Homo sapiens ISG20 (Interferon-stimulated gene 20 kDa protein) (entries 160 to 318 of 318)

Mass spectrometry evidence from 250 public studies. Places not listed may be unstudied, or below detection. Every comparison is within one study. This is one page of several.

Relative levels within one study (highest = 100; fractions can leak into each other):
NCI-H2030 cells 100, SK-MEL-2 cells 35, SK-MEL-147 cells 18, MCF7 cells 18, down to NCI-H1975 cells 2
PLC/PRF/5 cells 100, Huh7 cells 52, HLF cells 50, Huh-6 cells 40, down to SNU-387 cells 4

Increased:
human A375 melanoma cells | A922500 (DGAT1 inhibitor, 72 h) vs untreated | 1.7x (n=3)
human A375 melanoma cells | TYW2 knockout vs wild type | 2x (n=6)
human A431 epidermoid carcinoma cells | gefitinib (48 h) vs untreated, both with BCL6 siRNA | 1.4x (n=3)
human A549 cells | NS1 G184R vs NS1 G184 virus (F103/M106 background) | 3.9x (n=6)
human A549 cells | NS1 G184R vs NS1 G184 virus (dsRNA-binding mutant, F103/M106 background) | 15x (n=6)
human A549 cells expressing doxycycline-induced V5-tagged proteins | IFNα (500 U/ml, 16 h) vs no IFNα, in V5-EGFP expressing cells | 40x (n=3)
human A549 cells with doxycycline-induced expression of a V5-tagged protein | interferon alpha (500 U/mL, 16 h) vs untreated, in eGFP-expressing cells | quantified only in eGFP IFN (n=3)
human A549 cells | influenza A virus infection (18 h) vs mock | 13x (n=3)
human A549 lung epithelial cells carrying an ISG15-promoter Renilla reporter (AIR cells) | wild-type IFN-beta 10x vs mock | 9.1x (n=3)
human A549 lung epithelial cells carrying an ISG15-promoter Renilla reporter (AIR cells) | IFN-beta deltaS13 1x vs mock | 5.7x (n=3)
human A549 lung epithelial cells carrying an ISG15-promoter Renilla reporter (AIR cells) | IFN-beta deltaS13 10x vs mock | 32x (n=3)
human A549 lung epithelial cells carrying an ISG15-promoter Renilla reporter (AIR cells) | IFN-beta deltaS13 vs wild-type IFN-beta, both at 1x dose | 4.5x (n=3)
human stem cell-derived lung alveolar type II epithelial cells | nsp15 H235A EndoU mutant vs wild-type SARS-CoV-2 (48 h) | 3x (n=3)
human stem cell-derived lung alveolar type II epithelial cells | nsp15 H235A EndoU mutant vs wild-type SARS-CoV-2 (72 h) | 2.7x (n=3)
human acute myeloid leukaemia cells | TGS1 knockdown vs control shRNA | 3.5x (n=3)
cultured human aortic endothelial cells | interferon gamma vs untreated | 13x (n=2)
primary B cells isolated from human peripheral blood and cultured | EBV infection (2 days) vs uninfected | 1.4x (n=3)
human blood outgrowth endothelial cells grown in culture | interferon gamma vs untreated | 9x (n=3)
cultured human brain endothelial cells | interferon gamma vs untreated | 6.3x (n=3)
surgically resected breast tissue from patients with triple-negative breast cancer | triple-negative breast tumor vs matched adjacent non-tumor tissue | 2.7x (n=9)
primary normal human bronchial epithelial cells (NHBE) grown in culture | SARS-CoV-2 infection vs mock, both vehicle-treated | 2x (n=6)
human BxPC-3 pancreatic ductal adenocarcinoma cells | RS-35d (20 µM, 24 h) vs DMSO vehicle | quantified only in RS-35d (n=3)
human C3A hepatocellular carcinoma cells | 3D culture vs 2D culture | 1.8x (n=3)
human Caco-2 cells | TNFa-mix vs untreated | 24x (n=6)
human Caco-2 cells | SARS-CoV-2 infection (24 h) vs mock | 1.6x (n=3)
human Calu-3 lung adenocarcinoma cells | ancestral SARS-CoV-2 (3 days) vs UV-inactivated ancestral virus | 3.7x (n=3)
human Calu-3 lung adenocarcinoma cells | ancestral SARS-CoV-2 (3 days) vs not infected | 3.5x (n=3)
human Calu-3 lung adenocarcinoma cells | alpha variant SARS-CoV-2 (3 days) vs not infected | 2.8x (n=3)
human Calu-3 lung adenocarcinoma cells | ancestral SARS-CoV-2 (7 days) vs UV-inactivated ancestral virus | 1.8x (n=3); this study has 2 more such comparisons
CD34+ bone marrow cells from adults with acute myeloid leukemia | AML1-ETO-positive vs AML1-ETO-negative AML | 15x (n=4)
primary human CD4 T cells | 100 U interferon-beta vs vehicle at time point 6 | 1.7x (n=4)
primary human CD4 T cells | 1000 U interferon-beta vs vehicle at time point 6 | 1.9x (n=4)
primary human CD4 T cells | 100 U interferon-beta vs vehicle at time point 7 | 4.2x (n=4)
primary human CD4 T cells | 1000 U interferon-beta vs vehicle at time point 7 | 4.4x (n=4)
differentiated epithelial cells of human colon organoids grown in vitro vs stem cells of human colon organoids grown in vitro | differentiated cells vs stem cells | 1.6x (n=3)
colorectal cancer patient-derived organoid cells expanded in culture | interferon gamma (600 ng/ml, 48 h) vs DMSO vehicle control | 9.6x (n=3)
cultured human cells (FamC set) | Torin plus CK2 inhibitor vs Torin alone | 1.5x (n=4)
cultured human cells (FamC set) | Torin plus ATR inhibitor vs Torin alone | 1.7x (n=4)
cultured human cells | FBL knockdown vs scrambled control, 96 h | 1.4x (n=3)
secreted proteins in conditioned medium of cultured human cells | STM METTL3 inhibitor vs DMSO | 1.5x (n=4)
pan-cytokeratin-positive keratinocytes laser-microdissected from FFPE skin biopsies of people | toxic epidermal necrolysis vs healthy skin | quantified only in TEN (n=5)
FACS-sorted erythroid cells from in vitro differentiation of human CD34+ hematopoietic stem and progenitor cells | late basophilic stage vs proerythroblast/early basophilic stage | 2.1x (n=4)
FACS-sorted erythroid cells from in vitro differentiation of human CD34+ hematopoietic stem and progenitor cells | polychromatophilic stage vs late basophilic stage | 2.8x (n=4)
FACS-sorted erythroid cells from in vitro differentiation of human CD34+ hematopoietic stem and progenitor cells | orthochromatic stage vs polychromatophilic stage | 2.6x (n=4)
microdissected parenchymal regions of pancreas from pancreatic ductal adenocarcinoma patients | neoplastic parenchyma vs histologically healthy acinar parenchyma | 4.1x (n=9)
subcellular fractions of human fibroblast cells | Sendai virus infection vs uninfected | 7x (n=3)
human fibroblast cells | Sendai virus (6 h) vs uninfected | 1.8x (n=2)
human fibroblast cells | Sendai virus (8 h) vs uninfected | 4.4x (n=2)
human gingival fibroblasts cultured in vitro | HSV-1 infection 36 h vs 0 h | 8.4x (n=3)
human gingival fibroblasts cultured in vitro | HSV-1 infection 48 h vs 0 h | 8.5x (n=3)
human gingival fibroblasts cultured in vitro | HSV-1 infection 72 h vs 0 h | 5.3x (n=3)
human HAP1 cells | USP18 knockout vs wild type, both treated with IFN | quantified only in KO + IFN (n=3)
human HAP1 cells | IFNα2a vs untreated, in USP18 knockout | quantified only in KO + IFN (n=3)
human hematopoietic stem cells cultured ex vivo | day 11 vs day 7 of culture | quantified only in Day 11 (n=4)
human HFF-1 foreskin fibroblasts | HCMV infection (48 h) vs mock, in wild-type cells | quantified only in WT HCMV 48h (n=4)
human HFF-1 foreskin fibroblasts | HCMV infection (72 h) vs mock, in wild-type cells | quantified only in WT HCMV 72h (n=4)
human HFF-1 foreskin fibroblasts | HCMV infection (48 h) vs mock, in ZAP knockout cells | quantified only in KO HCMV 48h (n=4)
human HFF-1 foreskin fibroblasts | HCMV infection (72 h) vs mock, in ZAP knockout cells | quantified only in KO HCMV 72h (n=4)
human HFFF-TERT telomerase-immortalised foreskin fibroblasts | MVA infection (18 h) vs mock-infected | 3.3x (n=2)
human HFFF-TERT telomerase-immortalised foreskin fibroblasts | MVA infection with cytosine arabinoside (18 h) vs mock-infected | 13x (n=2)
human HFFF-TERT telomerase-immortalised foreskin fibroblasts | heat-inactivated MVA (18 h) vs mock-infected | 84x (n=2)
secreted proteins in serum-free conditioned medium of human HS-5 bone marrow stromal cells | LYN knockout vs wild type | quantified only in LYN KO (n=3)
human HT29 colorectal cancer cells | PHD2 and GSTP1 double knockout vs control | 2.9x (n=3)
human Huh7.5 hepatoma cells transduced with lentivirus | dengue virus 2 infection vs mock, in empty-vector control cells | quantified only in control DENV (n=5)
ileal biopsies from patients with Crohn's disease | ulcer edge vs paired non-involved tissue | 1.7x (n=8)
proliferative early-passage human IMR90 lung fibroblasts | DMAG-17 (3 days) vs untreated | 2.5x (n=3)
intestinal biopsies (ileum or colon) from newly diagnosed, treatment-naive patients and healthy controls | Crohn's disease vs healthy control | 2x (n=67)
macrophages differentiated from human induced pluripotent stem cells | IFNγ plus LPS (48 h) vs untreated | quantified only in M1 IFNγ+LPS (n=3)
macrophages differentiated from human induced pluripotent stem cells | IFNγ plus LPS vs IL-4 (48 h) | quantified only in M1 IFNγ+LPS (n=3)
human iPSC-derived macrophages (KOLF2 line) differentiated in culture | LPS (6 h) vs unstimulated | 13x (n=3)
human iPSC-derived macrophages (KOLF2 line) differentiated in culture | LPS (24 h) vs unstimulated | 11x (n=3)
human jejunal enteroids derived from adult stem cells | basal-out suspension culture vs Matrigel culture, both in differentiation medium for 6 days | 2.4x (n=4)
human JeKo-1 mantle cell lymphoma cells with CRISPR activation | CTL019 CAR-T cells (3 days) vs no CAR-T cells, non-targeting control | 3.9x (n=3)
human JMSU1 bladder cancer cells | erdafitinib-resistant vs parental | 3.2x (n=3)
human K029A melanoma cells | chronic BRAF-inhibitor resistant vs parental, both DMSO-treated | 1.7x (n=3)
human KASUMI-10 acute lymphoblastic leukemia cells | triciribine (24 h) vs DMSO (24 h) | 1.4x (n=4)
formalin-fixed paraffin-embedded liver tissue from patients with hepatocellular carcinoma | lymphocyte-rich hepatocellular carcinoma vs adjacent normal tissue | 2x (n=13)
liver tissue of adults | autoimmune hepatitis vs metabolic dysfunction-associated steatotic liver disease | 2.5x (n=15)
cultured human liver endothelial cells | interferon gamma vs untreated | 21x (n=3)
human LNCaP cells grown in charcoal-stripped serum medium | 10 nM R1881 vs ethanol vehicle | 4.7x (n=3)
human LNCaP cells | compound T (48 h) vs DMSO | 1.6x (n=3)
lung tissue of non-small cell lung cancer patients | lung tumor vs normal tumor-adjacent tissue | 2x (n=25)
cultured human lung endothelial cells | interferon gamma vs untreated | 6.6x (n=3)
cultured human lung microvascular endothelial cells | TNF (24 h) vs untreated | 2.1x (n=3)
human MCF-7 breast cancer cells | FGF2 (24 h) vs control | quantified only in FGF2 24 h (n=3)
human MCF-7 breast cancer cells | FGF4 (24 h) vs control | quantified only in FGF4 24 h (n=3)
human MCF7 breast cancer cells | CDS2 knockout vs control sgRNA | 1.9x (n=4)
human MD55A3 melanoma cells | IFNγ (250 U/ml, 48 h) vs untreated | 29x (n=2)
human MDA-MB-231 breast cancer cells | CD44 siRNA knockdown vs control | 1.4x (n=3)
human MM1.S multiple myeloma cells | dexamethasone vs solvent control | 2.5x (n=4)
human MM1.S multiple myeloma cells | dexamethasone plus spironolactone 10 µM vs solvent control | 2.8x (n=4)
CD14+ monocytes purified from human peripheral blood and cultured 4 h in RPMI with 5% FCS | LPS (100 ng/ml, 4 h) vs unstimulated | quantified only in TRAPS LPS (n=5)
in vitro polarized macrophages derived from blood monocytes of healthy donors | M1 polarization (LPS + IFN-gamma) vs M2 polarization (IL-4 + IL-13) | 740x (n=3)
human NCI-H1944 lung adenocarcinoma cells | IFN-γ (24 h) vs no IFN-γ, both with negative control siRNA | 2.4x (n=3)
human NCI-H1944 lung adenocarcinoma cells | IFN-γ (48 h) vs no IFN-γ, both with negative control siRNA | 2x (n=3)
human NCI-H1944 lung adenocarcinoma cells | IFN-γ (24 h) vs no IFN-γ, both with PTP4A1 siRNA | 2.6x (n=3)
human NCI-H1944 lung adenocarcinoma cells | IFN-γ (48 h) vs no IFN-γ, both with PTP4A1 siRNA | 2x (n=3)
human OVCAR-8 ovarian cancer cells | ATG9A knockout vs sgGAL4 control | 2.5x (n=3)
human P12-ICHIKAWA T-cell acute lymphoblastic leukemia cells | triciribine (24 h) vs DMSO (24 h) | 1.4x (n=4)
human pancreatic ductal adenocarcinoma cells | sotorasib (3 days) vs DMSO | 1.8x (n=3)
human pancreatic ductal adenocarcinoma cells | sotorasib (5 days) vs DMSO | 2.9x (n=3)
human PC3 prostate cancer cells vs human RWPE-1 benign prostate epithelial cells | PC3 prostate cancer cells vs benign RWPE-1 cells, both in MEM | 2.2x (n=3)
human SEM B-cell acute lymphoblastic leukemia cells carrying an auxin-inducible degron on CTCF | CTCF degradation by IAA (48 h) vs untreated | 1.6x (n=3)
human SKBR3 cells | 10-fold excess cysteine vs complete medium (24 h) | 1.8x (n=3)
human SK-MEL-2 melanoma cells | CDS2 knockout vs control sgRNA | 1.9x (n=4)
human SK-MEL-239 BRAF V600E melanoma cells | KSR1 knockout vs parental | 1.7x (n=3)
human SNU-C5 colorectal cancer cells | IFNγ priming vs no priming, both infected with EPEC-0 for 2 h | 3.3x (n=2)
human SNU-C5 colorectal cancer cells | IFNγ priming vs no priming, both infected with EPEC-1 for 2 h | 3.1x (n=2)
sonicate fluid from arthroplasty components removed at revision surgery from people | periprosthetic joint infection vs non-infectious arthroplasty failure | 3.7x (n=24)
human SW1222 colorectal cancer cells | hypoxia vs normoxia, both at pH 7.4 | 2.6x (n=3)
human SW1222 colorectal cancer cells | hypoxia vs normoxia, both at pH 6.4 | 6.9x (n=3)
human SW1222 colorectal cancer cells | acidic pH 6.4 vs pH 7.4, both in hypoxia | 2.3x (n=3)
human THP-1 monocytic cells | interferon alpha (10 ng/mL, 16 h) vs untreated | 4.2x (n=3)
human THP-1 monocytic cells | 40 nM bis-HTE-dd-cGAMP for 18 h vs untreated | quantified only in bis-HTE-dd-cGAMP (n=4)
PMA-differentiated human THP-1 macrophages | MVA infection (12 h) vs mock-infected (12 h) | 2.8x (n=2)
PMA-differentiated human THP-1 macrophages | MVA infection with cytosine arabinoside (12 h) vs mock-infected (12 h) | 3.3x (n=2)
PMA-differentiated human THP-1 macrophages | heat-inactivated MVA (12 h) vs mock-infected (12 h) | 15x (n=2)
PMA-differentiated human THP-1 macrophages | LPS + IFNγ (48 h) vs PBS control | 58x (n=4)
human VL-17A cells (HepG2 derivative overexpressing alcohol dehydrogenase and CYP2E1) | 100 mM ethanol for 48 h vs untreated | 1.9x (n=5)

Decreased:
human 22Rv1 prostate cancer cells vs human RWPE-1 benign prostate epithelial cells | 22Rv1 prostate cancer cells vs benign RWPE-1 cells, both in MEM | 1.8x (n=3)
human A375 melanoma cells | auranofin vs untreated control | 1.7x (n=3)
human A375 melanoma cells | vemurafenib (24 h) vs untreated | 1.7x (n=3)
human A375 melanoma cells | riboflavin-deficient vs 1 µM riboflavin medium, 144 h | 1.5x (n=5)
human A375 melanoma cells | CR-1-31-B (10 nM, 36 h) vs DMSO | 1.5x (n=4)
BRAF-inhibitor-resistant human A375R melanoma cells selected with PLX4032 | CR-1-31-B (10 nM, 36 h) vs DMSO | 5.6x (n=4)
human A549 lung adenocarcinoma cells pre-treated with interferon alpha | RTCB knockout vs non-targeting control, both pre-treated with interferon alpha | 1.9x (n=4)
human A549 lung adenocarcinoma cells | bleomycin (60 ug/mL, 72 h) vs DMSO control | 1.6x (n=5)
human A549 lung carcinoma cells | cisplatin vs dimethylformamide vehicle | 3.1x (n=5)
human ASC/TERT1 adipose-derived mesenchymal stem cells carrying an empty vector | osteogenic induction for 14 days vs growth medium (day 0), mock control cells | 2.6x (n=3)
primary chronic lymphocytic leukemia B cells from peripheral blood of patients, cultured ex vivo | 48 h after BCR stimulation vs before stimulation | 1.8x (n=6)
primary chronic lymphocytic leukemia B cells from peripheral blood of patients, cultured ex vivo | 96 h after BCR stimulation vs before stimulation | 2.2x (n=6)
human HepG2 cells | PRMT6 knockout vs wild type | 1.8x (n=3)
human HepG2 cells | PRMT6 knockout vs none, both in JMJD5 knockout cells | 1.9x (n=3)
human HMC3 microglial cells | narciclasine (24 h) vs DMSO | 4.5x (n=3)
human MCF7 breast cancer cells | long-term estrogen-deprived (LTED) vs parental, both serum-starved and unstimulated | 13x (n=3)
human MCF7 breast cancer cells | long-term estrogen deprivation vs parental regular medium | 3.7x (n=3)
human MDA-MB-231 breast cancer cells | PLXNB2 siRNA knockdown vs control siRNA, both as clusters | 1.8x (n=3)
primary human monocyte-derived macrophages differentiated in vitro from blood CD14+ monocytes | M2a (M-CSF, then IL-4 and IL-13) vs M1 (GM-CSF, then LPS and IFN-γ) | quantified only in M1 (n=4)
primary human monocyte-derived macrophages differentiated in vitro from blood CD14+ monocytes | M2c (M-CSF, then IL-10) vs M1 (GM-CSF, then LPS and IFN-γ) | quantified only in M1 (n=4)
human OCI-Ly18 diffuse large B cell lymphoma cells | EZH2 inhibitor vs DMSO | 2.9x (n=4)
human OCI-Ly18 diffuse large B cell lymphoma cells | DOT1L inhibitor plus EZH2 inhibitor vs DMSO | 1.8x (n=4)
human OCI-Ly8 diffuse large B cell lymphoma cells | EZH2 inhibitor vs DMSO | 2.2x (n=4)
human PANC-1 pancreatic cancer cells | RMC-7977 (168 h) vs DMSO | 2.2x (n=3)
human RWPE-1 benign prostate epithelial cells | KSFM vs MEM culture medium in RWPE-1 cells | 4.4x (n=3)
in vitro stimulated primary human T cells | chronic vs acute stimulation at day 6 | 2.7x (n=3)
in vitro stimulated primary human T cells | chronic vs acute stimulation at day 8 | 2.2x (n=3)
human U-2 OS osteosarcoma cells | CPSF6 knockdown vs non-silencing control, both at 32 °C | 1.7x (n=4)
human U-2 OS osteosarcoma cells | CPSF6 knockdown vs non-silencing control, both at 39 °C | 1.7x (n=4)
human UM-Chor1 chordoma cells expressing Cas9 | TBXT-inhibiting DARPin D4 vs control DARPin E3_5, both with non-targeting sgRNA | 2.1x (n=3)
human UM-Chor1 chordoma cells expressing Cas9 | TBXT-inhibiting DARPin D4 vs control DARPin E3_5, both with IGFBP3 knockout | 2.1x (n=3)

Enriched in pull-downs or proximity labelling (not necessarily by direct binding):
lysates of interferon-treated, differentiated HBV-replicating HepG2H1.3 cells, pulled down with streptavidin beads | single-stranded DNA oligomer 034 pull-down vs beads only | 2.7x (n=4)
lysates of interferon-treated, differentiated HBV-replicating HepG2H1.3 cells, pulled down with streptavidin beads | single-stranded DNA oligomer 035 pull-down vs beads only | 3.4x (n=4)
lysates of interferon-treated, differentiated HBV-replicating HepG2H1.3 cells, pulled down with streptavidin beads | double-stranded DNA oligomer 033 pull-down vs beads only | 3.4x (n=4)

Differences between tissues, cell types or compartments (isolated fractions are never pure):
Homo sapiens CD4+ T cells | nucleus vs cytosol, resting cells | 2x lower (n=3)
Homo sapiens CD4+ T cells | membrane/organelle fraction vs cytosol, resting cells | 1.5x lower (n=3)
Homo sapiens | HepG2 cells vs PH5CH hepatocytes | 2x higher (n=3)
Homo sapiens | regulatory T cells vs conventional CD4+ T cells | 2.8x higher (n=3)